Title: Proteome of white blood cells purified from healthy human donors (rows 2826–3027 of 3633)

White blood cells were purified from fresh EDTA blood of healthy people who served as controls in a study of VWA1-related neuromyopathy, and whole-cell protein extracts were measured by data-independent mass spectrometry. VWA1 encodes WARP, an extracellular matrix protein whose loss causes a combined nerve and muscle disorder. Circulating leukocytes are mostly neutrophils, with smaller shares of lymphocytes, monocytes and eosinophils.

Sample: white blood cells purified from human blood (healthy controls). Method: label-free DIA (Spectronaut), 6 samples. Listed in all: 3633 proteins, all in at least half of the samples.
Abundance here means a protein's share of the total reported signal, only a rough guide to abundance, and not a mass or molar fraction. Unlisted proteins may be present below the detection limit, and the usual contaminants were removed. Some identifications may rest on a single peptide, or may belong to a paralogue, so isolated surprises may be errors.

  AGTPBP1 (Cytosolic carboxypeptidase 1) [4.9 ppm]
  IGF2BP2 (Insulin-like growth factor 2 mRNA-binding protein 2) [4.9 ppm]
  IRAG1 (Inositol 1,4,5-triphosphate receptor associated 1) [4.9 ppm]
  INTS1 (Integrator complex subunit 1) [4.9 ppm]
  MFF (Mitochondrial fission factor) [4.9 ppm]
  NDEL1/NDE1 (Nuclear distribution protein nudE-like 1) [4.9 ppm]
  TRIP10 (Cdc42-interacting protein 4) [4.9 ppm]
  XAB2 (Pre-mRNA-splicing factor SYF1) [4.9 ppm]
  STXBP5 (Syntaxin-binding protein 5) [4.9 ppm]
  SLA2 (Src-like-adapter 2) [4.9 ppm]
  YOD1 (Ubiquitin thioesterase OTU1) [4.9 ppm]
  PRPF4 (U4/U6 small nuclear ribonucleoprotein Prp4) [4.9 ppm]
  SUPT6H (Transcription elongation factor SPT6) [4.9 ppm]
  CDK17 (Cyclin-dependent kinase 17) [4.9 ppm]
  GRHPR (Glyoxylate reductase/hydroxypyruvate reductase) [4.9 ppm]
  PLXNB2 (Plexin-B2) [4.9 ppm]
  TBL2 (Transducin beta-like protein 2) [4.9 ppm]
  MRPL18 (Large ribosomal subunit protein uL18m) [4.8 ppm]
  DLST (Dihydrolipoyllysine-residue succinyltransferase component of 2-oxoglutarate dehydrogenase complex, mitochondrial) [4.8 ppm]
  CD247 (T-cell surface glycoprotein CD3 zeta chain) [4.8 ppm]
  GCN1 (Stalled ribosome sensor GCN1) [4.8 ppm]
  DMAC2L (ATP synthase subunit s, mitochondrial) [4.8 ppm]
  IGLV3-9 (Immunoglobulin lambda variable 3-9) [4.8 ppm]
  RAB9A/RAB9B (Ras-related protein Rab-9A) [4.8 ppm]
  MRPL14 (Large ribosomal subunit protein uL14m) [4.8 ppm]
  MT-CO1 (Cytochrome c oxidase subunit 1) [4.8 ppm]
  NOC3L (Nucleolar complex protein 3 homolog) [4.8 ppm]
  ZAP70 (Tyrosine-protein kinase ZAP-70) [4.8 ppm]
  ZNF512 (Zinc finger protein 512) [4.8 ppm]
  FECH (Ferrochelatase, mitochondrial) [4.8 ppm]
  MAIP1 (m-AAA protease-interacting protein 1, mitochondrial) [4.8 ppm]
  VCPIP1 (Deubiquitinating protein VCPIP1) [4.8 ppm]
  TOR1B (Torsin-1B) [4.8 ppm]
  PSMD10 (26S proteasome non-ATPase regulatory subunit 10) [4.8 ppm]
  JUP (Junction plakoglobin) [4.8 ppm]
  HSDL1 (Inactive hydroxysteroid dehydrogenase-like protein 1) [4.8 ppm]
  MPG (DNA-3-methyladenine glycosylase) [4.8 ppm]
  DPF2 (Zinc finger protein ubi-d4) [4.8 ppm]
  MEN1 (Menin) [4.8 ppm]
  LAIR1 (Leukocyte-associated immunoglobulin-like receptor 1) [4.8 ppm]
  NECTIN2 (Nectin-2) [4.8 ppm]
  C3AR1 (C3a anaphylatoxin chemotactic receptor) [4.8 ppm]
  TSPAN33 (Tetraspanin-33) [4.8 ppm]
  PAIP1 (Polyadenylate-binding protein-interacting protein 1) [4.8 ppm]
  DYNC1LI1 (Cytoplasmic dynein 1 light intermediate chain 1) [4.8 ppm]
  MTHFR (Methylenetetrahydrofolate reductase (NADPH)) [4.8 ppm]
  NUP160 (Nuclear pore complex protein Nup160) [4.8 ppm]
  CTPS2 (CTP synthase 2) [4.8 ppm]
  CRYBG1 (Beta/gamma crystallin domain-containing protein 1) [4.8 ppm]
  SFXN2 (Sideroflexin-2) [4.8 ppm]
  PNN (Pinin) [4.8 ppm]
  SNX15 (Sorting nexin-15) [4.7 ppm]
  GRK6 (G protein-coupled receptor kinase 6) [4.7 ppm]
  VIPAS39 (Spermatogenesis-defective protein 39 homolog) [4.7 ppm]
  GIMAP8 (GTPase IMAP family member 8) [4.7 ppm]
  MT-ND2 (NADH-ubiquinone oxidoreductase chain 2) [4.7 ppm]
  PUS1 (Pseudouridylate synthase 1 homolog) [4.7 ppm]
  WTAP (Pre-mRNA-splicing regulator WTAP) [4.7 ppm]
  NRBF2 (Nuclear receptor-binding factor 2) [4.7 ppm]
  CAMKK2 (Calcium/calmodulin-dependent protein kinase kinase 2) [4.7 ppm]
  SBDS (Ribosome maturation protein SBDS) [4.7 ppm]
  TXNRD2 (Thioredoxin reductase 2, mitochondrial) [4.7 ppm]
  MT-ND5 (NADH-ubiquinone oxidoreductase chain 5) [4.7 ppm]
  ISG20 (Interferon-stimulated gene 20 kDa protein) [4.7 ppm]
  CLCN3 (H(+)/Cl(-) exchange transporter 3) [4.7 ppm]
  ODF2 (Outer dense fiber protein 2) [4.7 ppm]
  TBC1D9B (TBC1 domain family member 9B) [4.7 ppm]
  DNAJC11 (DnaJ homolog subfamily C member 11) [4.7 ppm]
  EXOSC7 (Exosome complex component RRP42) [4.7 ppm]
  CLEC11A (C-type lectin domain family 11 member A) [4.7 ppm]
  RIC8A (Chaperone Ric-8A) [4.6 ppm]
  INPP5K (Inositol polyphosphate 5-phosphatase K) [4.6 ppm]
  TRABD (TraB domain-containing protein) [4.6 ppm]
  SIN3A (Paired amphipathic helix protein Sin3a) [4.6 ppm]
  PSMG2 (Proteasome assembly chaperone 2) [4.6 ppm]
  GCHFR (GTP cyclohydrolase 1 feedback regulatory protein) [4.6 ppm]
  NUP214 (Nuclear pore complex protein Nup214) [4.6 ppm]
  GFM1 (Elongation factor G, mitochondrial) [4.6 ppm]
  RMND1 (Required for meiotic nuclear division protein 1 homolog) [4.6 ppm]
  RNMT (mRNA cap guanine-N(7) methyltransferase) [4.6 ppm]
  SMU1 (WD40 repeat-containing protein SMU1) [4.6 ppm]
  SKIC3 (Superkiller complex protein 3) [4.6 ppm]
  LIPA (Lysosomal acid lipase/cholesteryl ester hydrolase) [4.6 ppm]
  RASGRP4 (RAS guanyl-releasing protein 4) [4.6 ppm]
  COQ8A (Atypical kinase COQ8A, mitochondrial) [4.6 ppm]
  NAA10 (N-alpha-acetyltransferase 10) [4.6 ppm]
  WASF2 (Actin-binding protein WASF2) [4.6 ppm]
  ASAP2 (Arf-GAP with SH3 domain, ANK repeat and PH domain-containing protein 2) [4.6 ppm]
  MMAB (Corrinoid adenosyltransferase MMAB) [4.6 ppm]
  ALG2 (Alpha-1,3/1,6-mannosyltransferase ALG2) [4.6 ppm]
  EIF3K (Eukaryotic translation initiation factor 3 subunit K) [4.6 ppm]
  PCNA (Proliferating cell nuclear antigen) [4.5 ppm]
  RAB34 (Ras-related protein Rab-34) [4.5 ppm]
  DHRS4 (Dehydrogenase/reductase SDR family member 4) [4.5 ppm]
  EPHX2 (Bifunctional epoxide hydrolase 2) [4.5 ppm]
  SFXN1 (Sideroflexin-1) [4.5 ppm]
  STXBP1 (Syntaxin-binding protein 1) [4.5 ppm]
  ABCB7 (Iron-sulfur clusters transporter ABCB7, mitochondrial) [4.5 ppm]
  ALDH7A1 (Alpha-aminoadipic semialdehyde dehydrogenase) [4.5 ppm]
  STAT5B (Signal transducer and activator of transcription 5B) [4.5 ppm]
  NDUFA6 (NADH dehydrogenase [ubiquinone] 1 alpha subcomplex subunit 6) [4.5 ppm]
  NDUFA4 (Cytochrome c oxidase subunit NDUFA4) [4.5 ppm]
  SPTLC1 (Serine palmitoyltransferase 1) [4.5 ppm]
  SIGIRR (Single Ig IL-1-related receptor) [4.5 ppm]
  TM6SF1 (Transmembrane 6 superfamily member 1) [4.5 ppm]
  BRMS1 (Breast cancer metastasis-suppressor 1) [4.5 ppm]
  STRIP2 (Striatin-interacting protein 2) [4.5 ppm]
  ABAT (4-aminobutyrate aminotransferase, mitochondrial) [4.5 ppm]
  GAK (Cyclin-G-associated kinase) [4.5 ppm]
  PLXNA4 (Plexin-A4) [4.5 ppm]
  SLC25A15 (Mitochondrial ornithine transporter 1) [4.5 ppm]
  RANBP9 (Ran-binding protein 9) [4.4 ppm]
  DOCK7 (Dedicator of cytokinesis protein 7) [4.4 ppm]
  NUP98 (Nuclear pore complex protein Nup98-Nup96) [4.4 ppm]
  ABCB6 (ATP-binding cassette sub-family B member 6) [4.4 ppm]
  TMEM205 (Transmembrane protein 205) [4.4 ppm]
  IFIT1 (Antiviral innate immune response effector IFIT1) [4.4 ppm]
  IDI1 (Isopentenyl-diphosphate Delta-isomerase 1) [4.4 ppm]
  PDS5A (Sister chromatid cohesion protein PDS5 homolog A) [4.4 ppm]
  SYNE3 (Nesprin-3) [4.4 ppm]
  RTF1 (RNA polymerase-associated protein RTF1 homolog) [4.4 ppm]
  PIK3CB (Phosphatidylinositol 4,5-bisphosphate 3-kinase catalytic subunit beta isoform) [4.4 ppm]
  NSUN5 (28S rRNA (cytosine-C(5))-methyltransferase) [4.4 ppm]
  RARRES2 (Retinoic acid receptor responder protein 2) [4.4 ppm]
  EDC4 (Enhancer of mRNA-decapping protein 4) [4.4 ppm]
  CFD (Complement factor D) [4.4 ppm]
  ZFR (Zinc finger RNA-binding protein) [4.4 ppm]
  IGBP1 (Immunoglobulin-binding protein 1) [4.4 ppm]
  APCS (Serum amyloid P-component) [4.4 ppm]
  PLD3 (5'-3' exonuclease PLD3) [4.4 ppm]
  PCNP (PEST proteolytic signal-containing nuclear protein) [4.4 ppm]
  HBS1L (HBS1-like protein) [4.4 ppm]
  NDUFA12 (NADH dehydrogenase [ubiquinone] 1 alpha subcomplex subunit 12) [4.4 ppm]
  EIF3I (Eukaryotic translation initiation factor 3 subunit I) [4.4 ppm]
  NAGLU (Alpha-N-acetylglucosaminidase) [4.4 ppm]
  HINT3 (Adenosine 5'-monophosphoramidase HINT3) [4.4 ppm]
  LPXN (Leupaxin) [4.4 ppm]
  PITPNM2 (Membrane-associated phosphatidylinositol transfer protein 2) [4.4 ppm]
  GATAD2A/GATAD2B (Transcriptional repressor p66-alpha) [4.4 ppm]
  IQSEC1 (IQ motif and SEC7 domain-containing protein 1) [4.4 ppm]
  DCTN5 (Dynactin subunit 5) [4.4 ppm]
  DDAH2 (Putative hydrolase DDAH2) [4.4 ppm]
  RPL7L1 (Ribosomal protein uL30-like) [4.4 ppm]
  CHAMP1 (Chromosome alignment-maintaining phosphoprotein 1) [4.3 ppm]
  SNRPF (Small nuclear ribonucleoprotein F) [4.3 ppm]
  AZGP1 (Zinc-alpha-2-glycoprotein) [4.3 ppm]
  NBAS (NBAS subunit of NRZ tethering complex) [4.3 ppm]
  SRP72 (Signal recognition particle subunit SRP72) [4.3 ppm]
  C11orf54 (Ester hydrolase C11orf54) [4.3 ppm]
  GTF2I (General transcription factor II-I) [4.3 ppm]
  PAF1 (RNA polymerase II-associated factor 1 homolog) [4.3 ppm]
  PDGFD (Platelet-derived growth factor D) [4.3 ppm]
  CRYL1 (Lambda-crystallin homolog) [4.3 ppm]
  CRACR2A (EF-hand calcium-binding domain-containing protein 4B) [4.3 ppm]
  STAM2 (Signal transducing adapter molecule 2) [4.3 ppm]
  SEC22A (Vesicle-trafficking protein SEC22a) [4.3 ppm]
  NDUFA11 (NADH dehydrogenase [ubiquinone] 1 alpha subcomplex subunit 11) [4.3 ppm]
  TRPC6 (Short transient receptor potential channel 6) [4.3 ppm]
  SYNE2 (Nesprin-2) [4.3 ppm]
  NAPG (Gamma-soluble NSF attachment protein) [4.3 ppm]
  BRD4 (Bromodomain-containing protein 4) [4.3 ppm]
  RNF31 (E3 ubiquitin-protein ligase RNF31) [4.3 ppm]
  RSAD2 (S-adenosylmethionine-dependent nucleotide dehydratase RSAD2) [4.3 ppm]
  COPE (Coatomer subunit epsilon) [4.3 ppm]
  RPLP1 (Large ribosomal subunit protein P1) [4.3 ppm]
  HIBADH (3-hydroxyisobutyrate dehydrogenase, mitochondrial) [4.3 ppm]
  UMPS (Uridine 5'-monophosphate synthase) [4.3 ppm]
  TCEA1 (Transcription elongation factor A protein 1) [4.3 ppm]
  AIP (AH receptor-interacting protein) [4.3 ppm]
  RNF14 (E3 ubiquitin-protein ligase RNF14) [4.3 ppm]
  EPS15 (Epidermal growth factor receptor substrate 15) [4.3 ppm]
  MICU2 (Calcium uptake protein 2, mitochondrial) [4.3 ppm]
  LY75 (Lymphocyte antigen 75) [4.3 ppm]
  C17orf75 (Protein Njmu-R1) [4.3 ppm]
  MYH10 (Myosin-10) [4.3 ppm]
  PDAP1 (28 kDa heat- and acid-stable phosphoprotein) [4.3 ppm]
  PPP1R3E (Protein phosphatase 1 regulatory subunit 3E) [4.3 ppm]
  PRPF31 (U4/U6 small nuclear ribonucleoprotein Prp31) [4.3 ppm]
  ZPR1 (Zinc finger protein ZPR1) [4.3 ppm]
  BOP1 (Ribosome biogenesis protein BOP1) [4.3 ppm]
  IFIT3 (Interferon-induced protein with tetratricopeptide repeats 3) [4.3 ppm]
  TRADD (Tumor necrosis factor receptor type 1-associated DEATH domain protein) [4.3 ppm]
  IL2RG (Cytokine receptor common subunit gamma) [4.3 ppm]
  LGALS8 (Galectin-8) [4.3 ppm]
  NDUFB7 (NADH dehydrogenase [ubiquinone] 1 beta subcomplex subunit 7) [4.3 ppm]
  CYTH4 (Cytohesin-4) [4.3 ppm]
  NDUFS2 (NADH dehydrogenase [ubiquinone] iron-sulfur protein 2, mitochondrial) [4.3 ppm]
  PCYT2 (Ethanolamine-phosphate cytidylyltransferase) [4.3 ppm]
  MEMO1 (Protein MEMO1) [4.2 ppm]
  TBK1 (Serine/threonine-protein kinase TBK1) [4.2 ppm]
  IGKV1-6 (Immunoglobulin kappa variable 1-6) [4.2 ppm]
  ABLIM3 (Actin-binding LIM protein 3) [4.2 ppm]
  APOA4 (Apolipoprotein A-IV) [4.2 ppm]
  PPP2R5D (Serine/threonine-protein phosphatase 2A 56 kDa regulatory subunit delta isoform) [4.2 ppm]
  KGD4 (Alpha-ketoglutarate dehydrogenase component 4) [4.2 ppm]
  CRELD1 (Protein disulfide isomerase CRELD1) [4.2 ppm]
  IGKV2-24 (Immunoglobulin kappa variable 2-24) [4.2 ppm]
  TRAPPC8 (Trafficking protein particle complex subunit 8) [4.2 ppm]
  SERPINH1 (Serpin H1) [4.2 ppm]
  FN3KRP (Ketosamine-3-kinase) [4.2 ppm]
  PPP1R11 (E3 ubiquitin-protein ligase PPP1R11) [4.2 ppm]
  ACAD9 (Complex I assembly factor ACAD9, mitochondrial) [4.2 ppm]